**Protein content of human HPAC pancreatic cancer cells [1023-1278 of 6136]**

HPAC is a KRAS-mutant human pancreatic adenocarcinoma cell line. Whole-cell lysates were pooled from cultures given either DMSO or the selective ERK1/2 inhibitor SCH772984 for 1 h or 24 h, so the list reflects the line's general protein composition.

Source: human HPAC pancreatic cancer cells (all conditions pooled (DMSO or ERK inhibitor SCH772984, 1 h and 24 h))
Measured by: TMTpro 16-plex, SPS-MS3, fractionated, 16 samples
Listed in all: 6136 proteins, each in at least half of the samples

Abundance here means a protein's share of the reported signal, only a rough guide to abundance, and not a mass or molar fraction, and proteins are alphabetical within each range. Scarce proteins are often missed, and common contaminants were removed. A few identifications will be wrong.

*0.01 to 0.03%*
ACAA1 3-ketoacyl-CoA thiolase, peroxisomal [P09110]
ACSL1 Long-chain-fatty-acid--CoA ligase 1 [P33121]
ACTR1A Alpha-centractin [P61163]
ACY1 Aminoacylase-1 [Q03154]
ADD1 Alpha-adducin [P35611]
ADK Adenosine kinase [P55263]
ADSL Adenylosuccinate lyase [P30566]
ALDH4A1 Delta-1-pyrroline-5-carboxylate dehydrogenase, mitochondrial [P30038]
ANKHD1 Ankyrin repeat and KH domain-containing protein 1 [Q8IWZ3]
ANXA7 Annexin A7 [P20073]
AP2A2 AP-2 complex subunit alpha-2 [O94973]
AP3B1 AP-3 complex subunit beta-1 [O00203]
API5 Apoptosis inhibitor 5 [Q9BZZ5]
APMAP Adipocyte plasma membrane-associated protein [Q9HDC9]
APP Amyloid-beta precursor protein [P05067]
APRT Adenine phosphoribosyltransferase [P07741]
AQR RNA helicase aquarius [O60306]
ARF6 ADP-ribosylation factor 6 [P62330]
ARHGAP1 Rho GTPase-activating protein 1 [Q07960]
ARHGEF1 Rho guanine nucleotide exchange factor 1 [Q92888]
ARL3 ADP-ribosylation factor-like protein 3 [P36405]
ASAP2 Arf-GAP with SH3 domain, ANK repeat and PH domain-containing protein 2 [O43150]
ASCC3 Activating signal cointegrator 1 complex subunit 3 [Q8N3C0]
ATAD2 ATPase family AAA domain-containing protein 2 [Q6PL18]
ATAD3B ATPase family AAA domain-containing protein 3B [Q5T9A4]
ATG7 Ubiquitin-like modifier-activating enzyme ATG7 [O95352]
ATP13A1 Endoplasmic reticulum transmembrane helix translocase [Q9HD20]
ATP5PF ATP synthase peripheral stalk subunit F6, mitochondrial [P18859]
ATXN10 Ataxin-10 [Q9UBB4]
ATXN2L Ataxin-2-like protein [Q8WWM7]
BCAR3 Breast cancer anti-estrogen resistance protein 3 [O75815]
BCCIP BRCA2 and CDKN1A-interacting protein [Q9P287]
BLVRB Flavin reductase (NADPH) [P30043]
BZW1 eIF5-mimic protein 2 [Q7L1Q6]
CAB39 Calcium-binding protein 39 [Q9Y376]
CDC42BPB Serine/threonine-protein kinase MRCK beta [Q9Y5S2]
CDK11B Cyclin-dependent kinase 11B [P21127]
CEP170 Centrosomal protein of 170 kDa [Q5SW79]
CGN Cingulin [Q9P2M7]
CHD2 Chromodomain-helicase-DNA-binding protein 2 [O14647]
CLINT1 Clathrin interactor 1 [Q14677]
CMAS N-acylneuraminate cytidylyltransferase [Q8NFW8]
CNP 2',3'-cyclic-nucleotide 3'-phosphodiesterase [P09543]
COPE Coatomer subunit epsilon [O14579]
CORO1C Coronin-1C [Q9ULV4]
CPOX Oxygen-dependent coproporphyrinogen-III oxidase, mitochondrial [P36551]
CST1 Cystatin-SN [P01037]
CTBP1 C-terminal-binding protein 1 [Q13363]
CTPS1 CTP synthase 1 [P17812]
CUL4A Cullin-4A [Q13619]
CUL4B Cullin-4B [Q13620]
DDX23 Probable ATP-dependent RNA helicase DDX23 [Q9BUQ8]
DDX60 Probable ATP-dependent RNA helicase DDX60 [Q8IY21]
DDX60L Probable ATP-dependent RNA helicase DDX60-like [Q5H9U9]
DFFA DNA fragmentation factor subunit alpha [O00273]
DHCR7 7-dehydrocholesterol reductase [Q9UBM7]
DHFR Dihydrofolate reductase [P00374]
DHRS9 Dehydrogenase/reductase SDR family member 9 [Q9BPW9]
DHX36 ATP-dependent DNA/RNA helicase DHX36 [Q9H2U1]
DIDO1 Death-inducer obliterator 1 [Q9BTC0]
DLST Dihydrolipoyllysine-residue succinyltransferase component of 2-oxoglutarate dehydrogenase complex, mitochondrial [P36957]
DNAJA1 DnaJ homolog subfamily A member 1 [P31689]
DNAJC13 DnaJ homolog subfamily C member 13 [O75165]
DNAJC7 DnaJ homolog subfamily C member 7 [Q99615]
DNAJC8 DnaJ homolog subfamily C member 8 [O75937]
DPYSL3 Dihydropyrimidinase-related protein 3 [Q14195]
DTYMK Thymidylate kinase [P23919]
ECE1 Endothelin-converting enzyme 1 [P42892]
EIF1 Eukaryotic translation initiation factor 1 [P41567]
EIF3F Eukaryotic translation initiation factor 3 subunit F [O00303]
EIF3G Eukaryotic translation initiation factor 3 subunit G [O75821]
EIF4E Eukaryotic translation initiation factor 4E [P06730]
EMC1 ER membrane protein complex subunit 1 [Q8N766]
EPHX1 Epoxide hydrolase 1 [P07099]
EPS8L2 Epidermal growth factor receptor kinase substrate 8-like protein 2 [Q9H6S3]
ERBIN Erbin [Q96RT1]
ERLIN2 Erlin-2 [O94905]
ERMP1 Endoplasmic reticulum metallopeptidase 1 [Q7Z2K6]
ETFB Electron transfer flavoprotein subunit beta [P38117]
F11R Junctional adhesion molecule A [Q9Y624]
FAHD1 Oxaloacetate tautomerase FAHD1, mitochondrial [Q6P587]
FBP1 Fructose-1,6-bisphosphatase 1 [P09467]
FEN1 Flap endonuclease 1 [P39748]
FKBP8 Peptidyl-prolyl cis-trans isomerase FKBP8 [Q14318]
FTSJ3 pre-rRNA 2'-O-ribose RNA methyltransferase FTSJ3 [Q8IY81]
FUS RNA-binding protein FUS [P35637]
GAK Cyclin-G-associated kinase [O14976]
GALNT2 Polypeptide N-acetylgalactosaminyltransferase 2 [Q10471]
GBF1 Golgi-specific brefeldin A-resistance guanine nucleotide exchange factor 1 [Q92538]
GEMIN5 Gem-associated protein 5 [Q8TEQ6]
GFUS GDP-L-fucose synthase [Q13630]
GLB1 Beta-galactosidase [P16278]
GNAI2 Guanine nucleotide-binding protein G(i) subunit alpha-2 [P04899]
GNAS Guanine nucleotide-binding protein G(s) subunit alpha isoforms XLas [Q5JWF2]
GOLGA3 Golgin subfamily A member 3 [Q08378]
GRSF1 G-rich sequence factor 1 [Q12849]
GSPT2 Eukaryotic peptide chain release factor GTP-binding subunit ERF3B [Q8IYD1]
GSS Glutathione synthetase [P48637]
GSTO1 Glutathione S-transferase omega-1 [P78417]
HAT1 Histone acetyltransferase type B catalytic subunit [O14929]
HGS Hepatocyte growth factor-regulated tyrosine kinase substrate [O14964]
HNRNPH3 Heterogeneous nuclear ribonucleoprotein H3 [P31942]
HP1BP3 Heterochromatin protein 1-binding protein 3 [Q5SSJ5]
IQGAP3 Ras GTPase-activating-like protein IQGAP3 [Q86VI3]
IST1 IST1 homolog [P53990]
ITGA3 Integrin alpha-3 [P26006]
ITPRID2 Protein ITPRID2 [P28290]
KATNAL2 Katanin p60 ATPase-containing subunit A-like 2 [Q8IYT4]
KDM3B Lysine-specific demethylase 3B [Q7LBC6]
KIF11 Kinesin-like protein KIF11 [P52732]
KRR1 KRR1 small subunit processome component homolog [Q13601]
LAD1 Ladinin-1 [O00515]
LAMB1 Laminin subunit beta-1 [P07942]
LMAN1 Protein ERGIC-53 [P49257]
LYPLA1 Acyl-protein thioesterase 1 [O75608]
MAPRE1 Microtubule-associated protein RP/EB family member 1 [Q15691]
MGST1 Microsomal glutathione S-transferase 1 [P10620]
MOGS Mannosyl-oligosaccharide glucosidase [Q13724]
MPST 3-mercaptopyruvate sulfurtransferase [P25325]
MRPL11 Large ribosomal subunit protein uL11m [Q9Y3B7]
MRPL13 Large ribosomal subunit protein uL13m [Q9BYD1]
MRPL37 Large ribosomal subunit protein mL37 [Q9BZE1]
MT-CO2 Cytochrome c oxidase subunit 2 [P00403]
MTHFD2 Bifunctional methylenetetrahydrofolate dehydrogenase/cyclohydrolase, mitochondrial [P13995]
MTPN Myotrophin [P58546]
MUC4 Mucin-4 [Q99102]
NAA10 N-alpha-acetyltransferase 10 [P41227]
NCAPG Condensin complex subunit 3 [Q9BPX3]
NCAPG2 Condensin-2 complex subunit G2 [Q86XI2]
NDRG1 Protein NDRG1 [Q92597]
NDUFAB1 Acyl carrier protein, mitochondrial [O14561]
NDUFV1 NADH dehydrogenase [ubiquinone] flavoprotein 1, mitochondrial [P49821]
NDUFV2 NADH dehydrogenase [ubiquinone] flavoprotein 2, mitochondrial [P19404]
NIBAN2 Protein Niban 2 [Q96TA1]
NLE1 Notchless protein homolog 1 [Q9NVX2]
NOSIP Nitric oxide synthase-interacting protein [Q9Y314]
NRBP1 Nuclear receptor-binding protein [Q9UHY1]
NRDC Nardilysin [O43847]
NSF Vesicle-fusing ATPase [P46459]
NT5DC1 5'-nucleotidase domain-containing protein 1 [Q5TFE4]
NUCKS1 Nuclear ubiquitous casein and cyclin-dependent kinase substrate 1 [Q9H1E3]
NUDCD1 NudC domain-containing protein 1 [Q96RS6]
NUF2 Kinetochore protein Nuf2 [Q9BZD4]
NUP54 Nucleoporin p54 [Q7Z3B4]
NUP62 Nuclear pore glycoprotein p62 [P37198]
NUTF2 Nuclear transport factor 2 [P61970]
OCIAD1 OCIA domain-containing protein 1 [Q9NX40]
OCIAD2 OCIA domain-containing protein 2 [Q56VL3]
OPA1 Dynamin-like GTPase OPA1, mitochondrial [O60313]
OSBP Oxysterol-binding protein 1 [P22059]
OTUB1 Ubiquitin thioesterase OTUB1 [Q96FW1]
PALLD Palladin [Q8WX93]
PAPOLA Poly(A) polymerase alpha [P51003]
PCYOX1 Prenylcysteine oxidase 1 [Q9UHG3]
PDE12 2',5'-phosphodiesterase 12 [Q6L8Q7]
PDHB Pyruvate dehydrogenase E1 component subunit beta, mitochondrial [P11177]
PDS5A Sister chromatid cohesion protein PDS5 homolog A [Q29RF7]
PFKL ATP-dependent 6-phosphofructokinase, liver type [P17858]
PKP2 Plakophilin-2 [Q99959]
PKP3 Plakophilin-3 [Q9Y446]
PNN Pinin [Q9H307]
POLR1B DNA-directed RNA polymerase I subunit RPA2 [Q9H9Y6]
POP1 Ribonucleases P/MRP protein subunit POP1 [Q99575]
POR NADPH--cytochrome P450 reductase [P16435]
PPIF Peptidyl-prolyl cis-trans isomerase F, mitochondrial [P30405]
PPME1 Protein phosphatase methylesterase 1 [Q9Y570]
PPP2R2A Serine/threonine-protein phosphatase 2A 55 kDa regulatory subunit B alpha isoform [P63151]
PPP2R5D Serine/threonine-protein phosphatase 2A 56 kDa regulatory subunit delta isoform [Q14738]
PPP6R3 Serine/threonine-protein phosphatase 6 regulatory subunit 3 [Q5H9R7]
PRKAA1 5'-AMP-activated protein kinase catalytic subunit alpha-1 [Q13131]
PRPF4 U4/U6 small nuclear ribonucleoprotein Prp4 [O43172]
PSIP1 PC4 and SFRS1-interacting protein [O75475]
PSMB5 Proteasome subunit beta type-5 [P28074]
PSMD7 26S proteasome non-ATPase regulatory subunit 7 [P51665]
PTK2 Focal adhesion kinase 1 [Q05397]
PTMS Parathymosin [P20962]
PTPA Serine/threonine-protein phosphatase 2A activator [Q15257]
PTPN11 Tyrosine-protein phosphatase non-receptor type 11 [Q06124]
PTPN12 Tyrosine-protein phosphatase non-receptor type 12 [Q05209]
PTRH2 Peptidyl-tRNA hydrolase 2, mitochondrial [Q9Y3E5]
PUM3 Pumilio homolog 3 [Q15397]
RAB1A Ras-related protein Rab-1A [P62820]
RAB2A Ras-related protein Rab-2A [P61019]
RAB3GAP2 Rab3 GTPase-activating protein non-catalytic subunit [Q9H2M9]
RABGAP1 Rab GTPase-activating protein 1 [Q9Y3P9]
RAC1/RAC3 Ras-related C3 botulinum toxin substrate 1 [P63000]
RAD21 Double-strand-break repair protein rad21 homolog [O60216]
RAD50 DNA repair protein RAD50 [Q92878]
RASA1 Ras GTPase-activating protein 1 [P20936]
RBM12 RNA-binding protein 12 [Q9NTZ6]
RBM4 RNA-binding protein 4 [Q9BWF3]
RCN2 Reticulocalbin-2 [Q14257]
ROCK1 Rho-associated protein kinase 1 [Q13464]
RPE Ribulose-phosphate 3-epimerase [Q96AT9]
RPL28 Large ribosomal subunit protein eL28 [P46779]
RPL36 Large ribosomal subunit protein eL36 [Q9Y3U8]
RPS15A Small ribosomal subunit protein uS8 [P62244]
RRP12 RRP12-like protein [Q5JTH9]
RRS1 Ribosome biogenesis regulatory protein homolog [Q15050]
RSU1 Ras suppressor protein 1 [Q15404]
S100A10 Protein S100-A10 [P60903]
SARG Specifically androgen-regulated gene protein [Q9BW04]
SARS1 Serine--tRNA ligase, cytoplasmic [P49591]
SART3 Spliceosome associated factor 3, U4/U6 recycling protein [Q15020]
SCARB2 Lysosome membrane protein 2 [Q14108]
SEC13 Protein SEC13 homolog [P55735]
SEC22B Vesicle-trafficking protein SEC22b [O75396]
SEC24C Protein transport protein Sec24C [P53992]
SHTN1 Shootin-1 [A0MZ66]
SLC25A11 Mitochondrial 2-oxoglutarate/malate carrier protein [Q02978]
SLC3A2 Amino acid transporter heavy chain SLC3A2 [P08195]
SMARCA4 SWI/SNF-related matrix-associated actin-dependent regulator of chromatin subfamily A member 4 [P51532]
SMCHD1 Structural maintenance of chromosomes flexible hinge domain-containing protein 1 [A6NHR9]
SNRPA U1 small nuclear ribonucleoprotein A [P09012]
SNU13 NHP2-like protein 1 [P55769]
SNX6 Sorting nexin-6 [Q9UNH7]
SOD2 Superoxide dismutase [Mn], mitochondrial [P04179]
SON Protein SON [P18583]
SORD Sorbitol dehydrogenase [Q00796]
SPAG9 C-Jun-amino-terminal kinase-interacting protein 4 [O60271]
SPR Sepiapterin reductase [P35270]
SPTBN2 Spectrin beta chain, non-erythrocytic 2 [O15020]
SPTLC1 Serine palmitoyltransferase 1 [O15269]
SRM Spermidine synthase [P19623]
SRP14 Signal recognition particle 14 kDa protein [P37108]
SRPRB Signal recognition particle receptor subunit beta [Q9Y5M8]
SRRM1 Serine/arginine repetitive matrix protein 1 [Q8IYB3]
SRSF7 Serine/arginine-rich splicing factor 7 [Q16629]
SSBP1 Single-stranded DNA-binding protein, mitochondrial [Q04837]
STRIP1 Striatin-interacting protein 1 [Q5VSL9]
SUPT5H Transcription elongation factor SPT5 [O00267]
SVIL Supervillin [O95425]
SYMPK Symplekin [Q92797]
TACC3 Transforming acidic coiled-coil-containing protein 3 [Q9Y6A5]
TM9SF3 Transmembrane 9 superfamily member 3 [Q9HD45]
TMED9 Transmembrane emp24 domain-containing protein 9 [Q9BVK6]
TMEM165 Putative divalent cation/proton antiporter TMEM165 [Q9HC07]
TMX3 Protein disulfide-isomerase TMX3 [Q96JJ7]
TOMM22 Mitochondrial import receptor subunit TOM22 homolog [Q9NS69]
TOP1 DNA topoisomerase 1 [P11387]
TPD52L2 Tumor protein D54 [O43399]
TRIP11 Thyroid receptor-interacting protein 11 [Q15643]
TRIP13 Pachytene checkpoint protein 2 homolog [Q15645]
TRMT10C tRNA methyltransferase 10 homolog C [Q7L0Y3]
TUBB3 Tubulin beta-3 chain [Q13509]
TXNL1 Thioredoxin-like protein 1 [O43396]
UBE2C Ubiquitin-conjugating enzyme E2 C [O00762]
UBTF Nucleolar transcription factor 1 [P17480]
UTP14A U3 small nucleolar RNA-associated protein 14 homolog A [Q9BVJ6]
VAPB Vesicle-associated membrane protein-associated protein B/C [O95292]
VILL Villin-like protein [O15195]
WDHD1 WD repeat and HMG-box DNA-binding protein 1 [O75717]
WDR11 WD repeat-containing protein 11 [Q9BZH6]
WDR12 Ribosome biogenesis protein WDR12 [Q9GZL7]
WDR70 WD repeat-containing protein 70 [Q9NW82]
ZC3HAV1 Zinc finger CCCH-type antiviral protein 1 [Q7Z2W4]